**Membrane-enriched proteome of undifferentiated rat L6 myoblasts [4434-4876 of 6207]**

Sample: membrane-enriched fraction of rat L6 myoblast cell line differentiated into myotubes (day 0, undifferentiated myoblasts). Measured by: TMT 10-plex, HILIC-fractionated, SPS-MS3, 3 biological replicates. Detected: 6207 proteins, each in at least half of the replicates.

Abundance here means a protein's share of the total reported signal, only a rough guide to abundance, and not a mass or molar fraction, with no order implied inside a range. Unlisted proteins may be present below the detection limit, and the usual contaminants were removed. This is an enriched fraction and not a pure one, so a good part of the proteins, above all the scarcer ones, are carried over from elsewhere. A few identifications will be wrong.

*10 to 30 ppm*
gene_name	protein
A0A0G2K5D3	Uncharacterized protein
A0A0G2K7N7	Uncharacterized protein
A3galt2	Alpha-1,3-galactosyltransferase 2
Ackr3	Atypical chemokine receptor 3
Acy1a	Aminoacylase-1A
Adipor1	Adiponectin receptor 1, isoform CRA_a
Aida	LOC682999 protein
Ak2	Adenylate kinase 2, mitochondrial
Akr7a2	Aflatoxin B1 aldehyde reductase member 2
Alg14	UDP-N-acetylglucosamine transferase subunit ALG14
Alkbh5	RNA demethylase ALKBH5
Ankrd50	Protein Ankrd50
Anln	Protein Anln
Ap5z1	Protein Ap5z1
Apba3	Amyloid-beta A4 precursor protein-binding family A member 3
Apobec3b	Isoform of P60705, Protein Apobec3b
Arel1	Protein Arel1
Arhgap22	Protein Arhgap22
Arhgap39	Isoform of P18890, Rho GTPase-activating protein 39
Arhgap44	Rho GTPase-activating protein 44
Arhgef25	Rho guanine nucleotide exchange factor 25
Arhgef5	Protein Arhgef5
Arih2	Ariadne homolog 2 (Drosophila) (Predicted), isoform CRA_a
Arl13b	Protein Arl13b
Arvcf	Splicing regulator ARVCF
Asap1	Arf-GAP with SH3 domain, ANK repeat and PH domain-containing protein 1
Asf1b	ASF1 anti-silencing function 1 homolog B (S. cerevisiae)
Ass1	Argininosuccinate synthase
Athl1	Protein Athl1
Atp10a	Phospholipid-transporting ATPase
Atp1a2	Sodium/potassium-transporting ATPase subunit alpha-2
Atp5g3	Isoform of Q71S46, ATP synthase F(0) complex subunit C3, mitochondrial
Atp5mk	ATP synthase F(0) complex subunit k, mitochondrial
Atpaf2	ATP synthase mitochondrial F1 complex assembly factor 2 (Predicted), isoform CRA_c
Auh	Methylglutaconyl-CoA hydratase, mitochondrial
Bcl2l11	Bcl-2-like protein 11
Blvra	Biliverdin reductase A
Brd3	Brd3 protein
Bri3	Membrane protein BRI3
Brox	BRO1 domain-containing protein BROX
Cacng6	Voltage-dependent calcium channel gamma-6 subunit
Casp9	Caspase
Cbr3	Carbonyl reductase [NADPH] 3
Cbx8	Chromobox homolog 8 (Drosophila, Pc class), isoform CRA_a
Ccdc58	Coiled-coil domain containing 58 (Predicted), isoform CRA_c
Ccdc59	Coiled-coil domain containing 59 (Predicted), isoform CRA_a
Cdc42ep4	CDC42 effector protein (Rho GTPase binding) 4 (Predicted), isoform CRA_a
Cdipt	CDP-diacylglycerol--inositol 3-phosphatidyltransferase
Cep170	Centrosomal protein 170
Chd1	Protein Chd1
Chkb	Choline/ethanolamine kinase
Chmp2b	Protein Chmp2b
Chmp5	Charged multivesicular body protein 5
Chmp7	CHMP family, member 7 (Predicted), isoform CRA_a
Chst11	Carbohydrate sulfotransferase 11
Cilp	Protein Cilp
Cirh1a	Cirrhosis, autosomal recessive 1A (Human)
Clk3	Dual specificity protein kinase CLK3
Cmtm6	CKLF-like MARVEL transmembrane domain containing 6
Cmtr1	Isoform of Q5U2Z5, Cap-specific mRNA (nucleoside-2'-O-)-methyltransferase 1
Cnot6l	CCR4-NOT transcription complex, subunit 6-like (Predicted)
Cnot8	CCR4-NOT transcription complex, subunit 8
Cnot9	CCR4-NOT transcription complex subunit 9
Coasy	Coenzyme A synthase
Cops7b	COP9 (Constitutive photomorphogenic) homolog, subunit 7b (Arabidopsis thaliana) (Predicted), isoform CRA_b
Copz2	Coatomer protein complex, subunit zeta 2 (Predicted), isoform CRA_a
Coro2b	Coronin
Cox11	Protein LOC100910689
Cox19	Protein Cox19
Crkl	Crk-like protein
Crls1	Cardiolipin synthase (CMP-forming)
Cst3	Cystatin-C
Ctcf	Isoform of Q9R1D1, CCCTC-binding factor, isoform CRA_a
Cyp4f17	Isoform of P51870, Protein Cyp4f17
Cystm1	Isoform of D4A713, Protein Cystm1
Cyth2	Isoform of P63035, Cytohesin-2
Czib	CXXC motif containing zinc binding protein
D2hgdh	D-2-hydroxyglutarate dehydrogenase, mitochondrial
Dars2	Aspartate--tRNA ligase, mitochondrial
Dcaf11	DDB1- and CUL4-associated factor 11
Ddhd2	Protein Ddhd2
Ddt	Isoform of P80254, D-dopachrome decarboxylase
Ddx52	Probable ATP-dependent RNA helicase DDX52
Dis3l2	DIS3-like exonuclease 2
Dmd	Dystrophin
Dmpk	Protein Dmpk
Dnajb5	Protein Dnajb5
Dnase1l1	Deoxyribonuclease-1-like 1
Dnph1	5-hydroxymethyl-dUMP N-hydrolase
Dohh	Deoxyhypusine hydroxylase
Dsn1	DSN1, MIND kinetochore complex component, homolog (S. cerevisiae)
Dusp3	MAGUK p55 subfamily member 3
Dvl1	Segment polarity protein dishevelled homolog DVL-1
Dynlt1	Isoform of Q9Z336, Dynein light chain Tctex-type 1
Ears2	Protein Ears2
Eci2	Enoyl-CoA delta isomerase 2
Efemp2	Protein Efemp2
Eif2d	Eukaryotic translation initiation factor 2D
Eif3j	Eukaryotic translation initiation factor 3 subunit J
Elp4	Elongator complex protein 4
Ercc6l	Protein Ercc6l
Evc	Protein Evc
Exosc5	Protein Exosc5
Exosc6	Protein Exosc6
Eya3	Eyes absent homolog
Fam134c	Fam134c protein
Fam171b	Protein Fam171b
Fam96b	Protein Fam96b
Fam98b	Protein Fam98b
Fbxl15	F-box/LRR-repeat protein 15
Fbxl4	F-box and leucine-rich repeat protein 4 (Predicted), isoform CRA_c
Fbxo7	F-box only protein 7
Fbxw11	Protein Fbxw11
Fcf1	Protein Fcf1
Fech	Ferrochelatase
Fer	Tyrosine-protein kinase Fer
Fgd1	Protein Fgd1
Filip1l	Protein Filip1l
Flad1	Protein Flad1
Fnta	Isoform of Q04631, Farnesyltransferase, CAAX box, alpha
Fosl2	Fos-related antigen 2
Frg1	Protein Frg1
Ftsj1	Putative tRNA (cytidine(32)/guanosine(34)-2'-O)-methyltransferase
Gab2	GRB2-associated-binding protein 2
Gbe1	Protein Gbe1
Gcnt2	Glucosaminyl (N-acetyl) transferase 2, I-branching enzyme
Gemin7	Protein Gemin7
Get1	Guided entry of tail-anchored proteins factor 1
Gga1	Golgi associated, gamma adaptin ear containing, ARF binding protein 1
Glmn	FKBP-associated protein, isoform CRA_a
Glrx2	Glutaredoxin-2, mitochondrial
Gmppa	Mannose-1-phosphate guanylyltransferase regulatory subunit alpha
Gmppb	GDP-mannose pyrophosphorylase B (Predicted), isoform CRA_a
Gnpnat1	Gnpnat1 protein
Gnptg	Gnptg protein
Golga1	Golgi autoantigen, golgin subfamily a, 1 (Predicted)
Gpnmb	Transmembrane glycoprotein NMB
Gpr180	Isoform of G3V799, Protein Gpr180
Gtf2h1	Protein Gtf2h1
Gtf2h3	General transcription factor IIH subunit 3
Guk1	Guanylate kinase 1, isoform CRA_a
Habp4	Intracellular hyaluronan-binding protein 4
Hagh	Isoform of O35952, Hydroxyacyl glutathione hydrolase
Haus7	Protein Haus7
Hdgfl3	Hepatoma-derived growth factor-related protein 3
Hiat1	Hippocampus abundant gene transcript 1
Higd2a	Isoform of Q5BK32, HIG1 domain family, member 2A
Hint2	Histidine triad nucleotide binding protein 2 (Predicted), isoform CRA_a
Hist2h2ab	Histone H2A
Hlcs	Protein Hlcs
Hn1l	Isoform of Q5BK20, HN1-like protein
Hs1bp3	Protein Hs1bp3
Hsd17b11	Estradiol 17-beta-dehydrogenase 11
Hspa4l	Isoform of P83581, Heat shock 70 kDa protein 4L
Idh1	Isocitrate dehydrogenase [NADP] cytoplasmic
Idi1	Isoform of O35760, Isopentenyl-diphosphate Delta-isomerase 1
Idua	Protein Idua
Ift140	Protein Ift140
Imp3	IMP3, U3 small nucleolar ribonucleoprotein, homolog (Yeast)
Impdh1	Isoform of D3ZLZ7, IMP (Inosine monophosphate) dehydrogenase 1 (Predicted), isoform CRA_a
Ints8	Protein Ints8
Irak1	Interleukin-1 receptor-associated kinase 1 (Predicted)
Irak4	Protein Irak4
Irf2bp2	Protein Irf2bp2
Jun	Transcription factor Jun
Kcnj2	Inward rectifier potassium channel 2
Kdm2b	Protein Kdm2b
Kdm5c	Protein Kdm5c
Kif21a	Kinesin-like protein
Kif3b	Kinesin-like protein
Kifap3	Protein Kifap3
Klhdc4	Protein Klhdc4
Kremen1	Kremen protein 1
Krr1	KRR1 small subunit processome component
Krt8	Keratin, type II cytoskeletal 8
Lancl1	Glutathione S-transferase LANCL1
Larp4	La ribonucleoprotein 4
Lhpp	Phospholysine phosphohistidine inorganic pyrophosphate phosphatase
LOC100361913	Protein LOC100361913
LOC100364912	Protein LOC100364912
LOC100910056	Protein LOC100910056
LOC100910130	Protein Fam50a
LOC100911987	Protein LOC100911987
LOC102550385	Protein Lyrm4
LOC103690022	Protein Ntan1
LOC681282	Protein LOC681282
LOC683674	Protein LOC683674
Lpcat4	Protein Lpcat4
Lrch3	Protein Lrch3
Lrig3	Protein Lrig3
Lsg1	Large subunit GTPase 1 homolog
Lsm8	LSM8 homolog, U6 small nuclear RNA associated (S. cerevisiae)
Lyset	Lysosomal enzyme trafficking factor
Lzic	Protein LZIC
Macrod1	Isoform of Q8K4G6, LRP16 protein
Map3k3	Map3k3 protein
Mapre3	Microtubule-associated protein RP/EB family member 3
March6	Protein March6
Mast2	Protein Mast2
Mbtps2	Protein Mbtps2
Mcee	Methylmalonyl CoA epimerase (Predicted), isoform CRA_d
Mecr	Enoyl-[acyl-carrier-protein] reductase, mitochondrial
Med1	Protein Med1
Med16	Protein Med16
Med24	Mediator of RNA polymerase II transcription subunit 24
Med25	Protein Med25
Mef2a	Isoform of Q2MJT0, Myocyte-specific enhancer factor 2A
Mfap1a	Isoform of P0C644, Inositol hexakisphosphate and diphosphoinositol-pentakisphosphate kinase 1
Mfap3	Microfibril-associated glycoprotein 3
Mfap3l	Microfibrillar-associated protein 3-like
Mfsd14b	Hippocampus abundant transcript-like protein 1
Mgmt	Methylated-DNA--protein-cysteine methyltransferase
Mindy1	Ubiquitin carboxyl-terminal hydrolase MINDY-1
Mlf2	Myeloid leukemia factor 2 (Predicted), isoform CRA_a
Mob1b	MOB1, Mps One Binder kinase activator-like 1A (Yeast) (Predicted)
Morf4l1	Mortality factor 4-like protein 1
Mpst	3-mercaptopyruvate sulfurtransferase
Mrpl39	Protein Mrpl39
Mrpl53	Mitochondrial ribosomal protein L53
Mrps18a	Mitochondrial ribosomal protein S18A
Mtfr1	Mitochondrial fission regulator 1
Mtmr12	Myotubularin-related protein 12
Myg1	MYG1 exonuclease
Myog	Myogenin
Naa16	Protein Naa16
Napg	Protein Napg
Nat2	Isoform of P50297, Arylamine N-acetyltransferase 2
Nat9	N-acetyltransferase 9 (Predicted)
Nbeal1	Protein Nbeal1
Nelfcd	Protein Nelfcd
Nfib	Nuclear factor 1
Nhlrc2	NHL repeat containing 2 (Predicted)
Nkap	NF-kappa-B-activating protein
Nol12	Nucleolar protein 12
Npm3	Protein Npm3
Nrbp1	Nuclear receptor binding protein
Nsmce4a	Protein Nsmce4a
Nt5c3b	7-methylguanosine phosphate-specific 5'-nucleotidase
Nt5dc3	Protein Nt5dc3
Nup210	Nuclear pore membrane glycoprotein 210
Nup37	Nucleoporin 37 (Predicted), isoform CRA_a
Nup58	Nucleoporin p58/p45
Nutf2	Nuclear transport factor 2
Ogfr	Opioid growth factor receptor
Ormdl2	ORM1-like 2 (S. cerevisiae) (Predicted), isoform CRA_a
Ostf1	Osteoclast-stimulating factor 1
Oxsm	3-oxoacyl-[acyl-carrier-protein] synthase, mitochondrial
P33monox	Putative monooxygenase p33MONOX
Pacs1	Isoform of O88588, Phosphofurin acidic cluster sorting protein 1
Pank4	Isoform of Q923S8, Pantothenate kinase 4
Papola	Protein Papola
Parp16	Isoform of Q5U2Q4, Poly
Parp9	Parp9 protein
Parvb	Protein Parvb
Pcdhb19	Protein Pcdhb19
Pcdhga1	Protein Pcdhga1
Pcnp	PEST proteolytic signal-containing nuclear protein
Pdcl3	Phosducin-like protein 3
Pdf	Peptide deformylase
Pdk3	Pdk3 protein
Pdp1	Isoform of O88483, Protein phosphatase 2C, magnesium dependent, catalytic subunit, isoform CRA_a
Peak1	Protein Peak1
Pex2	Peroxisome biogenesis factor 2
Pex26	Peroxisome biogenesis factor 26
Pggt1b	Geranylgeranyl transferase type-1 subunit beta
Phf8	Protein Phf8
Phtf2	Protein Phtf2
Phyh	Phytanoyl-CoA dioxygenase, peroxisomal
Pi4kb	Isoform of O08561, Phosphatidylinositol 4-kinase beta
Pigh	Phosphatidylinositol glycan, class H (Predicted), isoform CRA_a
Pign	Protein Pign
Pik3ip1	Isoform of Q56A20, Phosphoinositide-3-kinase-interacting protein 1
Pip4k2a	Phosphatidylinositol 5-phosphate 4-kinase type-2 alpha
Pip5k1c	Isoform of Q5I6B8, Phosphatidylinositol 4-phosphate 5-kinase type-1 gamma
Pir	Pirin
Pitx2	Pituitary homeobox 2
Polr1c	Polymerase (RNA) I polypeptide C
Polr3c	DNA-directed RNA polymerase III subunit RPC3
Pop1	Blood vessel epicardial substance
Ppa2	Protein Ppa2
Ppat	Amidophosphoribosyltransferase
Ppih	Peptidyl-prolyl cis-trans isomerase
Ppil1	Peptidyl-prolyl cis-trans isomerase
Ppm1e	Protein phosphatase 1E
Ppp1cc	Serine/threonine-protein phosphatase PP1-gamma catalytic subunit
Ppp1r10	Serine/threonine-protein phosphatase 1 regulatory subunit 10
Ppp1r13l	Protein Ppp1r13l
Ppp4c	Isoform of Q5BJ92, Serine/threonine-protein phosphatase
Ppp4r3a	Uncharacterized protein
Pptc7	Protein Pptc7
Prmt10	Protein Prmt10
Prpsap1	Isoform of Q63468, Phosphoribosyl pyrophosphate synthase-associated protein 1
Prrg4	Protein Prrg4
Prrx1	Paired mesoderm homeobox protein 1
Psmd10	26S proteasome non-ATPase regulatory subunit 10
Psmg1	Down syndrome critical region homolog 2 (Human) (Predicted), isoform CRA_b
Ptar1	Protein Ptar1
Ptgs1	Prostaglandin G/H synthase 1
Ptpmt1	Isoform of P0C089, Phosphatidylglycerophosphatase and protein-tyrosine phosphatase 1
Pura	Isoform of P86252, Transcriptional activator protein Pur-alpha
Pus7	Protein Pus7
Pusl1	tRNA pseudouridine synthase
Pwp2	Protein Pwp2
R3hdm4	Protein R3hdm4
Rab11b	Ras-related protein Rab-11B
Rabgap1l	Protein Rabgap1l
Rabggtb	Isoform of Q08603, Geranylgeranyl transferase type-2 subunit beta
Rasal2	Protein Rasal2
Rb1	Retinoblastoma-associated protein
Rbm22	Pre-mRNA-splicing factor RBM22
Rbms1	Isoform of Q5PQP1, RNA-binding motif, single-stranded-interacting protein 1
Rbx1	Protein Rbx1
RGD1304884	Protein RGD1304884
RGD1562114	Protein RGD1562114
RGD1563348	Protein RGD1563348
RGD1564093	Protein LOC100910447
RGD1565363	Protein LOC100363408
Rhoj	Protein Rhoj
Rmdn1	Isoform of Q4G069, Regulator of microtubule dynamics protein 1
Rmnd5a	Protein Rmnd5a
Rnaset2	Isoform of A0A0G2K9L0, Protein Rnaset2
Rnf114	E3 ubiquitin-protein ligase RNF114
Rnf122	Protein Rnf122
Rnf123	E3 ubiquitin-protein ligase RNF123
Rnf149	Protein Rnf149
Rnf19a	Protein Rnf19a
Rnf214	Protein Rnf214
Rnmt	mRNA cap guanine-N(7) methyltransferase
Rogdi	Protein rogdi homolog
Rpap1	RNA polymerase II-associated protein 1
Rpl22l1	Protein LOC688712
Rpp25l	Protein Rpp25l
Rps6kb1	Ribosomal protein S6 kinase beta-1
Sbno1	Isoform of Q5BJL5, Protein strawberry notch homolog 1
Scn1b	Sodium channel regulatory subunit beta-1
Sema4b	Protein Sema4b
Setd2	Protein Setd2
Sfr1	Isoform of Q6TXG9, Swi5-dependent recombination DNA repair protein 1 homolog
Sgsh	Protein Sgsh
Sh3bgrl3	SH3 domain-binding glutamic acid-rich-like protein 3
Shc1	Isoform of Q5M824, SHC-transforming protein 1
Slc25a15	Mitochondrial ornithine transporter 1
Slc29a1	Equilibrative nucleoside transporter 1
Slc29a3	Equilibrative nucleoside transporter 3
Slc2a6	Protein Slc2a6
Slc39a11	Zinc transporter ZIP11
Slc43a2	Protein Slc43a2
Slc49a4	Solute carrier family 49 member 4
Slc9a9	Sodium/hydrogen exchanger 9
Smad1	Isoform of P97588, Mothers against decapentaplegic homolog
Smim14	Small integral membrane protein 14
Smim19	Protein Smim19
Smim8	Protein Smim8
Smo	Protein smoothened
Smpdl3b	Protein Smpdl3b
Smyd1	Protein Smyd1
Snap29	Isoform of Q9Z2P6, SNAP-29 protein
Snrpd3	Protein Snrpd3
Snx11	Protein Snx11
Snx29	Protein Snx29
Sorbs3	Protein Sorbs3
Sp1	Transcription factor Sp1
Sp110	Sp110 nuclear body protein
Spen	Protein Spen
Spin1	Spindlin-1
Srgap1	Protein Srgap1
Srp19	Protein Srp19
Srrm1	Protein Srrm1
Stam	Protein Stam
Stard7	Protein Stard7
Stau2	Double-stranded RNA-binding protein Staufen homolog 2
Stn1	CST complex subunit STN1
Sts	Isoform of P15589, Steroid sulfatase
Taf6	Transcription initiation factor TFIID subunit 6
Tamalin	General receptor for phosphoinositides 1-associated scaffold protein
Tead1	Protein Tead1
Tead3	Protein Tead3
Tecpr1	Tectonin beta-propeller repeat-containing protein 1
Tenm2	Teneurin-2
Terf2	Protein Terf2
Tesk1	Dual specificity testis-specific protein kinase 1
Tgfb3	Transforming growth factor beta-3 proprotein
Tgfbi	Protein Tgfbi
Thumpd1	THUMP domain containing 1
Timeless	Isoform of Q9Z2Y1, Protein timeless homolog
Tlk1	Protein Tlk1
Tmem11	Transmembrane protein 11, mitochondrial
Tmem127	Protein Tmem127
Tmem185a	Protein Tmem185a
Tmem222	Protein Tmem222
Tmem70	Protein Tmem70
Tmem87b	Protein Tmem87b
Tnfrsf1a	Isoform of P22934, Tumor necrosis factor receptor superfamily member 1A
Tnni2	Isoform of P27768, Troponin I, fast skeletal muscle
Tnrc18	Protein Tnrc18
Tor2a	Torsin-2A
Trafd1	Isoform of Q99MM4, FLN29 gene product, isoform CRA_b
Trex1	Protein Trex1
Tsr1	Protein Tsr1
Ttl	Isoform of Q9QXJ0, Tubulin tyrosine ligase
Tut1	Speckle targeted PIP5K1A-regulated poly(A) polymerase
Txnrd2	Thioredoxin reductase 2, mitochondrial
Uap1	Protein Uap1
Ubash3b	Protein Ubash3b
Ube2k	Huntingtin interacting protein 2 (Predicted), isoform CRA_a
Ube2n	Ubiquitin-conjugating enzyme E2 N
Ubl5	Protein Ubl5
Ubxn1	UBX domain-containing protein 1
Ubxn8	Protein Ubxn8
Uevld	Protein Uevld
Uhrf1bp1	Protein Uhrf1bp1
Ulk1	Protein Ulk1
Unc119	Protein unc-119 homolog A
Usp3	Protein Usp3
Usp34	Protein Usp34
Usp48	Isoform of Q76LT8, Protein LOC100911993
Usp8	Protein Usp8
Utp14a	Protein Utp14a
Uvrag	Protein Uvrag
Vav2	Protein Vav2
Vps25	Vacuolar protein-sorting-associated protein 25
Vps33a	Isoform of Q63615, Vacuolar protein sorting-associated protein 33A
Vps41	Protein Vps41
Wac	Protein Wac
Wdr13	Protein Wdr13
Wdr5	WD repeat-containing protein 5
Whsc1	Histone-lysine N-methyltransferase
Wipi1	Protein Wipi1
Wipi2	WD repeat domain phosphoinositide-interacting protein 2
Xpnpep3	Xaa-Pro aminopeptidase 3
Xylb	Xylulose kinase
Yap1	Transcriptional coactivator YAP1
Yipf2	Protein YIPF2
Yipf6	Protein YIPF6
Zbtb11	Protein Zbtb11
Zcchc6	Protein Zcchc6
Zer1	Protein Zer1
Zfand1	Protein Zfand1
Zfp106	Protein Zfp106
Zfp207	Protein Zfp207
Zfp771	Protein Zfp771
Zfyve21	Isoform of D3ZVP7, Zinc finger FYVE domain-containing protein 21
Zmym4	Protein Zmym4